## Dolichyl-diphosphooligosaccharide--protein glycosyltransferase subunit 2 (LOC100806815) in Glycine max

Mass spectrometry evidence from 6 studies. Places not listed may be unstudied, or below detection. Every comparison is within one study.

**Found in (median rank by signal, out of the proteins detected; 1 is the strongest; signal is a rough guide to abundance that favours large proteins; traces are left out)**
root; rank 890 of 5500 (1 study)
radicle; rank 670 of 3100 (1 study)
miso (microbial community with Glycine max); rank 440 of 1200 (1 study)
tempeh (microbial community with Glycine max); rank 470 of 1100 (1 study)
tofu; rank 590 of 1300 (1 study)
alternative protein food; rank 1900 of 4300 (1 study)
seed; rank 1900 of 3500 (1 study)
leaf; rank 2900 of 7200 (1 study)